== Metabolites in whole kidney of wild-type mice measured by HILIC LC-MS (positive mode) ==

Whole kidneys from adult wild-type mice, 15–17 weeks old and of both sexes, on a standard diet were cryo-powdered and extracted with 80% methanol for untargeted HILIC LC-MS. They serve as controls for mice lacking ALDH7A1, a dehydrogenase in the lysine degradation pathway.

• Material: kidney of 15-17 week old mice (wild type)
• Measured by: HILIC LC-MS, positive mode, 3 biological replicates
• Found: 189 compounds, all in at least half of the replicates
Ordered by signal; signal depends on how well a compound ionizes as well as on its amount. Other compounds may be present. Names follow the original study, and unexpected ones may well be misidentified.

{"Rank": 1, "Metabolite": "Glycerophosphocholine"}
{"Rank": 2, "Metabolite": "Carnitine"}
{"Rank": 3, "Metabolite": "Lactic acid"}
{"Rank": 4, "Metabolite": "Phosphocholine"}
{"Rank": 5, "Metabolite": "Choline"}
{"Rank": 6, "Metabolite": "CAR 2:0"}
{"Rank": 7, "Metabolite": "Creatine"}
{"Rank": 8, "Metabolite": "Adenosine"}
{"Rank": 9, "Metabolite": "AMP or dGMP"}
{"Rank": 10, "Metabolite": "Taurine"}
{"Rank": 11, "Metabolite": "Glutamine"}
{"Rank": 12, "Metabolite": "Pantothenic acid"}
{"Rank": 13, "Metabolite": "Methylthioadenosine"}
{"Rank": 14, "Metabolite": "Nicotinamide"}
{"Rank": 15, "Metabolite": "CAR 3:0"}
{"Rank": 16, "Metabolite": "NAD+"}
{"Rank": 17, "Metabolite": "Guanidinoacetic acid"}
{"Rank": 18, "Metabolite": "Succinic acid"}
{"Rank": 19, "Metabolite": "Glutathione disulfide"}
{"Rank": 20, "Metabolite": "Galactitol"}
{"Rank": 21, "Metabolite": "CAR 4:0"}
{"Rank": 22, "Metabolite": "Arginine"}
{"Rank": 23, "Metabolite": "Proline"}
{"Rank": 24, "Metabolite": "Malic acid"}
{"Rank": 25, "Metabolite": "Phosphoethanolamine"}
{"Rank": 26, "Metabolite": "Glutamic acid"}
{"Rank": 27, "Metabolite": "IMP"}
{"Rank": 28, "Metabolite": "Ascorbic acid"}
{"Rank": 29, "Metabolite": "Tyrosine"}
{"Rank": 30, "Metabolite": "Uridine"}
{"Rank": 31, "Metabolite": "Inosine"}
{"Rank": 32, "Metabolite": "Alanine or Sarcosine"}
{"Rank": 33, "Metabolite": "ADP or dGDP"}
{"Rank": 34, "Metabolite": "GMP"}
{"Rank": 35, "Metabolite": "Adenine"}
{"Rank": 36, "Metabolite": "Aspartic acid"}
{"Rank": 37, "Metabolite": "Glycine"}
{"Rank": 38, "Metabolite": "CAR 5:0-DC"}
{"Rank": 39, "Metabolite": "UDP-N-Acetylgalactosamine or UDP-N-Acetylglucosamine"}
{"Rank": 40, "Metabolite": "UMP"}
{"Rank": 41, "Metabolite": "CAR 5:0"}
{"Rank": 42, "Metabolite": "N6,N6,N6-Trimethyllysine"}
{"Rank": 43, "Metabolite": "UDP-Glucose or UDP-Galactose"}
{"Rank": 44, "Metabolite": "Valine"}
{"Rank": 45, "Metabolite": "Deoxycarnitine"}
{"Rank": 46, "Metabolite": "CDP-Choline"}
{"Rank": 47, "Metabolite": "Hippuric acid"}
{"Rank": 48, "Metabolite": "Threonine"}
{"Rank": 49, "Metabolite": "2-Hydroxyglutaric acid"}
{"Rank": 50, "Metabolite": "Hypoxanthine"}
{"Rank": 51, "Metabolite": "Lysine"}
{"Rank": 52, "Metabolite": "NADH"}
{"Rank": 53, "Metabolite": "Xanthine"}
{"Rank": 54, "Metabolite": "Tryptophan"}
{"Rank": 55, "Metabolite": "Methionine"}
{"Rank": 56, "Metabolite": "3-Ureidopropionic acid"}
{"Rank": 57, "Metabolite": "Uric acid"}
{"Rank": 58, "Metabolite": "Glucose 6-phosphate"}
{"Rank": 59, "Metabolite": "S-Adenosylhomocysteine"}
{"Rank": 60, "Metabolite": "Citrulline"}
{"Rank": 61, "Metabolite": "Dimethylarginine"}
{"Rank": 62, "Metabolite": "Octopamine"}
{"Rank": 63, "Metabolite": "ATP or dGTP"}
{"Rank": 64, "Metabolite": "CDP-Ethanolamine"}
{"Rank": 65, "Metabolite": "Glucose"}
{"Rank": 66, "Metabolite": "Ribose 5-phosphate"}
{"Rank": 67, "Metabolite": "1-Methylnicotinamide"}
{"Rank": 68, "Metabolite": "Indoxyl sulfate"}
{"Rank": 69, "Metabolite": "UDP-glucuronic acid"}
{"Rank": 70, "Metabolite": "Hypotaurine"}
{"Rank": 71, "Metabolite": "4-Guanidinobutanoic acid"}
{"Rank": 72, "Metabolite": "1-Methyladenosine"}
{"Rank": 73, "Metabolite": "S-Adenosylmethionine"}
{"Rank": 74, "Metabolite": "Guanosine"}
{"Rank": 75, "Metabolite": "Ornithine"}
{"Rank": 76, "Metabolite": "NADP+"}
{"Rank": 77, "Metabolite": "Asparagine"}
{"Rank": 78, "Metabolite": "Pyroglutamic acid"}
{"Rank": 79, "Metabolite": "cis-Aconitic acid"}
{"Rank": 80, "Metabolite": "Cytidine"}
{"Rank": 81, "Metabolite": "Phosphocreatine"}
{"Rank": 82, "Metabolite": "N6-Acetyllysine"}
{"Rank": 83, "Metabolite": "UDP"}
{"Rank": 84, "Metabolite": "2-Hydroxyisobutyric acid"}
{"Rank": 85, "Metabolite": "Fumaric acid"}
{"Rank": 86, "Metabolite": "Diaminopimelic acid"}
{"Rank": 87, "Metabolite": "N-Acetylalanine"}
{"Rank": 88, "Metabolite": "ADP-ribose"}
{"Rank": 89, "Metabolite": "Betaine"}
{"Rank": 90, "Metabolite": "CMP"}
{"Rank": 91, "Metabolite": "Serine"}
{"Rank": 92, "Metabolite": "Allantoin"}
{"Rank": 93, "Metabolite": "Glycerol 3-phosphate"}
{"Rank": 94, "Metabolite": "GDP"}
{"Rank": 95, "Metabolite": "N-Acetylglutamic acid"}
{"Rank": 96, "Metabolite": "Argininosuccinic acid"}
{"Rank": 97, "Metabolite": "4-Acetamidobutanoic acid"}
{"Rank": 98, "Metabolite": "2-Aminoadipic acid"}
{"Rank": 99, "Metabolite": "beta-Glycerophosphoric acid"}
{"Rank": 100, "Metabolite": "Citric acid or Isocitric acid"}
{"Rank": 101, "Metabolite": "Guanidinosuccinic acid"}
{"Rank": 102, "Metabolite": "2-Oxoglutaric acid"}
{"Rank": 103, "Metabolite": "3-Methylhistidine"}
{"Rank": 104, "Metabolite": "1-Methylhistidine"}
{"Rank": 105, "Metabolite": "Cystathionine"}
{"Rank": 106, "Metabolite": "Glucaric acid or Galactaric acid"}
{"Rank": 107, "Metabolite": "cAMP"}
{"Rank": 108, "Metabolite": "4-Pyridoxic acid"}
{"Rank": 109, "Metabolite": "Kynurenic acid"}
{"Rank": 110, "Metabolite": "Leucine"}
{"Rank": 111, "Metabolite": "UTP"}
{"Rank": 112, "Metabolite": "Cytosine"}
{"Rank": 113, "Metabolite": "Riboflavin"}
{"Rank": 114, "Metabolite": "Homocitrulline"}
{"Rank": 115, "Metabolite": "Deoxyadenosine"}
{"Rank": 116, "Metabolite": "GDP-Mannose"}
{"Rank": 117, "Metabolite": "N-Acetylglycine"}
{"Rank": 118, "Metabolite": "Thymidine"}
{"Rank": 119, "Metabolite": "N-Formylmethionine"}
{"Rank": 120, "Metabolite": "Methyl galactoside"}
{"Rank": 121, "Metabolite": "Uracil"}
{"Rank": 122, "Metabolite": "N-Acetylmethionine"}
{"Rank": 123, "Metabolite": "Xanthosine"}
{"Rank": 124, "Metabolite": "beta-Alanine"}
{"Rank": 125, "Metabolite": "N-Acetyltryptophan"}
{"Rank": 126, "Metabolite": "CAR 16:0"}
{"Rank": 127, "Metabolite": "Glyceric acid"}
{"Rank": 128, "Metabolite": "Deoxyuridine"}
{"Rank": 129, "Metabolite": "2-Hydroxyphenylacetic acid or Guaiacol or Mandelic acid"}
{"Rank": 130, "Metabolite": "Guanine"}
{"Rank": 131, "Metabolite": "AICAR"}
{"Rank": 132, "Metabolite": "N-Acetylasparagine"}
{"Rank": 133, "Metabolite": "Cysteic acid"}
{"Rank": 134, "Metabolite": "Benzylamine"}
{"Rank": 135, "Metabolite": "Orotic acid"}
{"Rank": 136, "Metabolite": "Fructose 6-phosphate"}
{"Rank": 137, "Metabolite": "Isoleucine"}
{"Rank": 138, "Metabolite": "N-Acetylphenylalanine"}
{"Rank": 139, "Metabolite": "Imidazoleacetic acid"}
{"Rank": 140, "Metabolite": "Indole-3-lactic acid"}
{"Rank": 141, "Metabolite": "Oxalic acid"}
{"Rank": 142, "Metabolite": "Xanthurenic acid"}
{"Rank": 143, "Metabolite": "Gluconic acid or Gluconolactone"}
{"Rank": 144, "Metabolite": "CAR 12:0"}
{"Rank": 145, "Metabolite": "N-Acetylcysteine"}
{"Rank": 146, "Metabolite": "10-Hydroxydecanoic acid"}
{"Rank": 147, "Metabolite": "2,3-Dihydroxybenzoic acid"}
{"Rank": 148, "Metabolite": "NADPH"}
{"Rank": 149, "Metabolite": "3-(2-Hydroxyphenyl)propanoic acid"}
{"Rank": 150, "Metabolite": "GTP"}
{"Rank": 151, "Metabolite": "5-Hydroxylysine"}
{"Rank": 152, "Metabolite": "Quinaldic acid"}
{"Rank": 153, "Metabolite": "2-Aminoisobutyric acid"}
{"Rank": 154, "Metabolite": "Threitol"}
{"Rank": 155, "Metabolite": "2-Phosphoglyceric acid"}
{"Rank": 156, "Metabolite": "3-Phosphoglyceric acid"}
{"Rank": 157, "Metabolite": "Phosphoserine"}
{"Rank": 158, "Metabolite": "3-Hydroxy-3-methylglutaric acid"}
{"Rank": 159, "Metabolite": "CTP"}
{"Rank": 160, "Metabolite": "Tartaric acid"}
{"Rank": 161, "Metabolite": "Dehydroascorbic acid"}
{"Rank": 162, "Metabolite": "XMP"}
{"Rank": 163, "Metabolite": "Creatinine"}
{"Rank": 164, "Metabolite": "Anserine"}
{"Rank": 165, "Metabolite": "Nicotinamide mononucleotide"}
{"Rank": 166, "Metabolite": "Indole-3-ethanol"}
{"Rank": 167, "Metabolite": "Ophthalmic acid"}
{"Rank": 168, "Metabolite": "Lipoamide"}
{"Rank": 169, "Metabolite": "Kynurenine"}
{"Rank": 170, "Metabolite": "Indoxyl glucoside"}
{"Rank": 171, "Metabolite": "Phenylacetylglutamine"}
{"Rank": 172, "Metabolite": "dTDP-Glucose"}
{"Rank": 173, "Metabolite": "Indole-3-pyruvic acid"}
{"Rank": 174, "Metabolite": "Quinolinic acid"}
{"Rank": 175, "Metabolite": "Glucosamine"}
{"Rank": 176, "Metabolite": "Dihydrobiopterin"}
{"Rank": 177, "Metabolite": "Glucosaminic acid"}
{"Rank": 178, "Metabolite": "Ethylmalonic acid"}
{"Rank": 179, "Metabolite": "6-Phosphogluconic acid"}
{"Rank": 180, "Metabolite": "Phosphoenolpyruvic acid"}
{"Rank": 181, "Metabolite": "CDP"}
{"Rank": 182, "Metabolite": "3,4-Dihydroxyphenylacetic acid"}
{"Rank": 183, "Metabolite": "Maleic acid"}
{"Rank": 184, "Metabolite": "3-Methyl-2-oxobutanoic acid"}
{"Rank": 185, "Metabolite": "2-Oxoadipic acid"}
{"Rank": 186, "Metabolite": "Methylglutaric acid"}
{"Rank": 187, "Metabolite": "Dihydroxyacetone phosphate"}
{"Rank": 188, "Metabolite": "2,3-Bisphosphoglyceric acid"}
{"Rank": 189, "Metabolite": "Nicotinic acid"}

Glycerophosphocholine is the strongest signal. It is an organic osmolyte that collects in the renal medulla. Carnitine, short-chain acylcarnitines and guanidinoacetate, the creatine precursor made mainly in kidney, also rank high. Uremic solutes such as hippurate and indoxyl sulfate are also detected.